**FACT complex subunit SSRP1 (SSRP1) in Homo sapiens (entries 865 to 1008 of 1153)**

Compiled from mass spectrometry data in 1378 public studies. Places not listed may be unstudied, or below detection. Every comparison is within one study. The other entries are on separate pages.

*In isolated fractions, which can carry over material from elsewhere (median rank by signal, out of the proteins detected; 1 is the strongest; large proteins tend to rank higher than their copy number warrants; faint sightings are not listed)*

RPMI 8226 cells, cell surface; rank 590 of 2900 (2 studies, 590 to 600)
BEL-1 cells, cell surface; rank 530 of 2300 (1 study)
IMR-90 cells, insoluble fraction; rank 960 of 7300 (1 study)
HCT116 cells, cytoplasm; rank 640 of 3200 (1 study)
Jurkat cells, extracellular vesicles; rank 630 of 3100 (2 studies, 420 to 830)
LoVo cells, culture medium; rank 520 of 2100 (1 study)
SW480 cells, culture medium; rank 540 of 2200 (1 study)
glioblastoma cells, culture medium; rank 550 of 2300 (1 study)
HEK293T cells, FUS droplets; rank 560 of 2400 (1 study)
NCI-H358 cells in decellularized lung scaffold, extracellular matrix extract (Homo sapiens with Rattus norvegicus); rank 630 of 3000 (1 study)
HEK293F cells, microsomes; rank 690 of 3500 (1 study)
RKO cells, culture medium; rank 540 of 2200 (1 study)
HS-5 cells, culture medium; rank 510 of 1900 (1 study)
HEK293 cells, nucleoplasm; rank 710 of 3700 (2 studies, 550 to 870)
MIA PaCa-2 cells, culture medium; rank 600 of 2600 (2 studies, 520 to 670)
primary NK cells, extracellular vesicles; rank 490 of 1700 (1 study)
MDA-MB-231 cells, mitochondria; rank 550 of 2100 (1 study)
SUP-B15 cells, cell surface; rank 590 of 2300 (1 study)
16HBE14o- cells, microvesicles; rank 750 of 3800 (1 study)
BEAS-2B cells, cytoplasm; rank 780 of 3800 (1 study)
NCCIT cells, membranes; rank 740 of 3400 (1 study)
MDA-MB-468 cells, culture medium; rank 630 of 2400 (1 study)
trophectoderm stem cells, nanovesicles; rank 590 of 2100 (1 study)
HNSCC cell lines, culture medium; rank 710 of 3000 (1 study)
L363 cells, cell surface; rank 710 of 3000 (1 study)
KOPN-8 cells, cell surface; rank 620 of 2100 (1 study)
AMO-1 cells, cell surface; rank 700 of 2600 (3 studies, 340 to 850)
A549 cells, early endosomes (Homo sapiens with Influenza A virus); rank 1200 of 7400 (1 study)
BEAS-2B cells, nucleus; rank 830 of 3600 (1 study)
pancreatic ductal adenocarcinoma cells, secretome; rank 780 of 3100 (1 study)
HIPEC cells, extracellular vesicles (Homo sapiens with Human betaherpesvirus 5); rank 670 of 2300 (1 study)
colorectal cancer organoids, culture medium; rank 860 of 3700 (1 study)
SEM cells, cell surface; rank 700 of 2400 (1 study)
NCI-H358 tumoroids, extracellular matrix extract; rank 730 of 2500 (1 study)
HEK293F cells, cytoplasm; rank 1100 of 5700 (1 study)
fetal cortex cerebroids, soluble ECM fraction; rank 780 of 2800 (1 study)
iPSC-derived motor neurons, synaptosomes; rank 860 of 3300 (1 study)
cerebral cortex, microvessels; rank 1200 of 6100 (1 study)
A549 cells, late endosomes (Homo sapiens with Influenza A virus); rank 1300 of 7200 (1 study)
iPSC-derived cortical neurons, insoluble fraction; rank 880 of 3200 (1 study)
HEK293 cells, mitochondria; rank 1300 of 7000 (2 studies, 580 to 2000)
MDA-MB-231 cells, cytosol; rank 1000 of 4200 (1 study)
rhabdomyosarcoma cells, membranes; rank 1100 of 4500 (1 study)
LNCaP cells, extracellular vesicles; rank 990 of 3800 (1 study)
KE-37 cells, centrosomes; rank 890 of 3000 (1 study)
PC-3 cells, extracellular vesicles; rank 990 of 3600 (1 study)
foreskin fibroblasts, cytoplasm; rank 1300 of 5900 (1 study)
neuroblastoma xenograft, plasma membrane; rank 1100 of 4400 (1 study)
IMR-5 cells, plasma membrane; rank 1200 of 4500 (1 study)
engineered vascular tissue, soluble extract; rank 1600 of 8100 (1 study)
iPSC-derived cardiac fibroblast matrix, decellularized extracellular matrix; rank 1500 of 5700 (1 study)
IMR-90 cells, soluble fraction; rank 1700 of 7100 (1 study)
NGP cells, plasma membrane; rank 1600 of 5500 (1 study)
angular gyrus, sarkosyl-insoluble fraction; rank 2100 of 7500 (1 study)

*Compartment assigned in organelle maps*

nucleus; NCI-H2009 cells, NCI-H727 cells, HEK293 cells, SGBS adipocytes, SGBS preadipocytes, THP-1 cells
chromatin; U2OS cells

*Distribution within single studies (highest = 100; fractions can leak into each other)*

HCC2157 cells 100, HCC1599 cells 34, BT-549 cells 34, HCC1937 cells 33, down to MDA-MB-468 cells 22
liver sinusoidal endothelial cells 100, Kupffer cells 99, hepatic stellate cells 48, hepatocytes 13
embryoid bodies 100, induced pluripotent stem cells 86, foreskin fibroblasts 48
embryonic stem cells 100, embryoid bodies 96, foreskin fibroblasts 49
REH cells cell surface 100, BV-173 cells cell surface 54, RS4;11 cells cell surface 53, EBV B lymphoblastoid cells cell surface 46, down to TOM-1 cells cell surface 23
RS4;11 cells 100, PLB-985 cells 97, NB4 cells 97, MM6 cells 94, down to SKM-1 cells 46
SU.86.86 cells 100, COR-L24 cells 97, KYSE-270 cells 67, TT cells 36
embryonic stem cells 100, 2102Ep cells 71, foreskin fibroblasts 38
medial ganglionic eminence 100, lateral ganglionic eminence 95, cerebral cortex 93, dorsal subventricular zone 76, down to subplate 41
induced pluripotent stem cells 100, HUVEC 25, iPSC-derived endothelial cells 25
stromal vascular fraction 100, white adipose tissue 56, adipocytes 40
HCT116 cells 100, HEK293T cells 93, U2OS cells 65, RPE1 cells 53
HLF cells 100, Hep3B cells 97, HepG2 cells 86, PH5CH hepatocytes 76, down to SNU-387 cells 41
Jurkat cells 100, SK-MEL-147 cells 100, NCI-H2030 cells 77, NCI-H1975 cells 75, down to A431 cells 47
Panc 10.05 cells 100, SW1990 cells 95, HPAC cells 63, PANC-1 cells 55, down to AsPC-1 cells 37
A549 cells 100, HEK293 cells 80, Jurkat cells 75, K562 cells 63, down to LNCaP cells 24
HLF cells 100, Hep3B cells 98, PH5CM-LTb1 cells 87, HepG2 cells 86, down to SNU-387 cells 41
A2780 cells 100, CaOV3 cells 81, IGROV1 cells 79, ES-2 cells 71, down to SK-OV-3 cells 43
fractions of neural stem cells: nucleus 100, cytosol 12, whole 9
fractions of HEK293T cells: whole 100, microsomes 80, REEP5-positive ER membrane vesicles 35
fractions of HEK293T cells: whole 100, microsomes 41, SEC61b-positive ER membrane vesicles 38
fractions of MDA-MB-231 cells: small extracellular vesicles 100, large extracellular vesicles 48, blebbisomes 31, motile vesicles 13

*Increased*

PeS-9 (4 µM, 48 h) vs DMSO vehicle, in human 22Rv1 prostate cancer cells: 1.5-fold (n=3)
ITM2B knockdown vs control, in migrasomes purified from human 786-O renal carcinoma cells: 1.5-fold (n=3)
riboflavin-deficient vs 1 µM riboflavin medium, 96 h, in human A375 melanoma cells: 1.5-fold (n=5)
riboflavin-deficient vs 1 µM riboflavin medium, 144 h, in human A375 melanoma cells: 1.8-fold (n=5)
3D culture vs 2D adherent culture, control shGFP cells, in human A673 Ewing sarcoma cells: 1.3-fold (n=3)
HIV-1 and SARS-CoV-2 co-infection vs mock, in primary human brain astrocytes cultured from healthy cortical tissue: 1.4-fold (n=3)
EBV infection (4 days) vs uninfected, in primary B cells isolated from human peripheral blood and cultured: 1.5-fold (n=3)
EBV infection (7 days) vs uninfected, in primary B cells isolated from human peripheral blood and cultured: 1.5-fold (n=3)
ARDS vs healthy control, in sorted CD14++CD16- classical blood monocytes of adults: 3.4-fold (n=4)
triple-negative breast tumor vs matched adjacent non-tumor tissue, in surgically resected breast tissue from patients with triple-negative breast cancer: 1.7-fold (n=9)
development group (neonates and infants) vs children and adults, in brain microvessels isolated from post-mortem human cortex: 1.7-fold (n=10)
colorectal cancer tumor vs adjacent normal tissue, in colon tissue from colorectal cancer patients: 1.5-fold (n=45)
colorectal adenocarcinoma vs matched benign colonic mucosa, in colorectal adenocarcinoma tissue of colorectal cancer patients vs colonic mucosa of colorectal cancer patients: 1.6-fold (n=15)
invasive carcinoma vs FOXJ1-negative epithelium, in laser-microdissected epithelial cells from human fallopian tube lesions and high-grade serous carcinoma: 1.8-fold (n=6)
HSV-1 RF (3 h) vs mock, in nuclear fraction of primary human foreskin fibroblasts: 1.8-fold (n=3)
YRDC knockdown vs control knockdown, both in high threonine medium, in human GSC456 glioblastoma stem cells: 1.3-fold (n=4)
CSC-enriched spheroids in serum-free 3D culture vs adherent parental cells in serum-containing medium, in human HCT116 colorectal cancer cells: 2.5-fold (n=3)
heat shock vs control, in crude chromatin fraction of human HEK293 cells: 3.9-fold (n=3)
heat shock followed by recovery vs control, in crude chromatin fraction of human HEK293 cells: 3.5-fold (n=3)
TSPAN3 overexpression vs CD63 overexpression, in extracellular vesicles from human HEK-293T cells: 1.8-fold (n=3)
narciclasine (24 h) vs DMSO, in human HMC3 microglial cells: 1.7-fold (n=3)
Zika virus infection vs mock, in empty-vector control cells, in human Huh7.5 hepatoma cells transduced with lentivirus: 7.4-fold (n=4)
iPSC 201B7 vs parental dermal fibroblasts, in human induced pluripotent stem cells 201B7 vs human dermal fibroblasts HDF1388 in culture: 2.7-fold (n=3)
JC polyomavirus infection (day 14) vs mock infection, in small extracellular vesicles from the supernatant of human iPSC-derived astrocytes: 41-fold (n=4)
JC polyomavirus infection (day 28) vs mock infection, in small extracellular vesicles from the supernatant of human iPSC-derived astrocytes: quantified only in JCPyV D28 (n=4)
chronic BRAF-inhibitor resistant vs parental, both DMSO-treated, in human K029A melanoma cells: 1.7-fold (n=3)
hepatocellular carcinoma tumor vs adjacent non-tumor tissue, in liver tissue from patients with hepatocellular carcinoma: 4.4-fold (n=124)
hepatocellular carcinoma tumor vs matched adjacent non-tumor tissue, in liver tissue of hepatocellular carcinoma patients: 2.2-fold (n=8)
lymphocyte-rich hepatocellular carcinoma vs adjacent normal tissue, in formalin-fixed paraffin-embedded liver tissue from patients with hepatocellular carcinoma: 2-fold (n=13)
large cell neuroendocrine carcinoma vs adenocarcinoma, in early-stage non-small cell lung cancer tumours: 1.8-fold (n=10)
co-culture with neural progenitor cells vs spheroids alone, in human MCF-7 breast cancer cells FACS-sorted from 3D spheroids: 1.4-fold (n=4)
PRLX-93936 (500 nM, 10 h) vs DMSO, in human PANC-1 pancreatic cancer cells: 1.5-fold (n=3)
pancreatoblastoma vs normal, in formalin-fixed paraffin-embedded pancreas tissue from people: 2.8-fold (n=9)
5 uM brequinar (7 days) vs DMSO, in human PaTu-8902 pancreatic cancer cells: 1.3-fold (n=3)
48 h after enzymatic dissociation vs undissociated monolayer, in human induced pluripotent stem cell-derived retinal pigment epithelium monolayers: 1.5-fold (n=3)
TNF plus Smac mimetic plus IDN-6556 (3 h) vs untreated, in culture supernatant of human U937 cells: 2.7-fold (n=4)
TNF plus Smac mimetic plus IDN-6556 (7 h) vs untreated, in culture supernatant of human U937 cells: 2.1-fold (n=4)

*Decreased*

6 Gy irradiation (48 h) vs untreated, in PBRM1 knockout cells, in human 1BR3-hTERT immortalized fibroblasts: 1.5-fold (n=2)
22Rv1 prostate cancer cells vs benign RWPE-1 cells, both in MEM, in human 22Rv1 prostate cancer cells vs human RWPE-1 benign prostate epithelial cells: 1.7-fold (n=3)
bleomycin (60 ug/mL, 72 h) vs DMSO control, in human A549 lung adenocarcinoma cells: 1.6-fold (n=5)
osteogenic induction for 14 days vs growth medium (day 0), mock control cells, in human ASC/TERT1 adipose-derived mesenchymal stem cells carrying an empty vector: 1.6-fold (n=3)
COVID-19 patients vs healthy controls, in high-abundance-protein-depleted serum from adult humans: 1.8-fold (n=7)
TWS119 (7 µmol/L) vs DMSO, in chronically stimulated human primary CD8+ T cells expanded in culture: 2.8-fold (n=3)
day 70 vs day 0 of differentiation, in human cerebral organoids derived from stem cells: 1.5-fold (n=4)
day 120 vs day 0 of differentiation, in human cerebral organoids derived from stem cells: 1.6-fold (n=4)
differentiated cells vs stem cells, in differentiated epithelial cells of human colon organoids grown in vitro vs stem cells of human colon organoids grown in vitro: 1.6-fold (n=3)
neurons vs neural progenitor cells, in cortical neurons differentiated from human induced pluripotent stem cells vs neural progenitor cells differentiated from human induced pluripotent stem cells: 1.6-fold (n=6)
cortical organoids (IDMA medium) vs undifferentiated iPSCs, in 10-week cortical organoids differentiated from human induced pluripotent stem cells vs human induced pluripotent stem cells (UCLiOO017-A-1 line): 2.4-fold (n=3)
cortical organoids (BrainPhys medium) vs undifferentiated iPSCs, in 10-week cortical organoids differentiated from human induced pluripotent stem cells vs human induced pluripotent stem cells (UCLiOO017-A-1 line): 4.7-fold (n=3)
STM METTL3 inhibitor vs DMSO, in cultured human cells: 1.8-fold (n=4)
14 days of differentiation (PBS) vs undifferentiated, in human neural stem cells differentiated in culture for 14 days vs human neural stem cells in culture: 1.5-fold (n=3)
90 days of differentiation vs undifferentiated stem cells, in human neocortex-derived neuroepithelial stem cell cultures: 1.8-fold (n=3)
120 days of differentiation vs undifferentiated stem cells, in human neocortex-derived neuroepithelial stem cell cultures: 1.7-fold (n=2)
3D bioreactor vs 2D plate culture, exomeres, in conditioned medium of human DiFi colorectal cancer cells: quantified only in Exomere 2D (n=3)
3D bioreactor vs 2D plate culture, supermeres, in conditioned medium of human DiFi colorectal cancer cells: quantified only in Supermere 2D (n=3)
V8 protease (24 h) vs vehicle control, in culture medium of human HaCaT keratinocytes: 1.8-fold (n=5)
gefitinib-resistant HCC827/GR vs parental HCC827, in human HCC827 lung adenocarcinoma cells: 1.5-fold (n=3)
LYSET knockout vs wild type, in lysosomes purified from human HEK293T cells: 2.5-fold (n=3)
day 12 of hepatogenic differentiation vs day 0 undifferentiated, in human induced pluripotent stem cells undergoing hepatogenic differentiation: 3.8-fold (n=4)
day 12 of HC3X differentiation vs day 0 undifferentiated, in human induced pluripotent stem cells undergoing hepatogenic differentiation: 6-fold (n=4)
day 20 of HC3X differentiation vs day 0 undifferentiated, in human induced pluripotent stem cells undergoing hepatogenic differentiation: 7.4-fold (n=4)
25 µM mitragynine (24 h) vs DMSO vehicle, in human HT-29 colorectal adenocarcinoma cells: 1.7-fold (n=5)
50 µM mitragynine (24 h) vs DMSO vehicle, in human HT-29 colorectal adenocarcinoma cells: 1.5-fold (n=5)
ionizing radiation-induced senescence vs proliferating cells, in human hTERT RPE-1 retinal pigment epithelial cells: 3.9-fold (n=4)
SARS-CoV infection (48 h) vs mock, in human Huh7 hepatoma cells: 1.3-fold (n=3)
day 7 vs day 0 of differentiation, in human imBMEP-A immortalized bone marrow erythroid progenitor cells: 1.6-fold (n=8)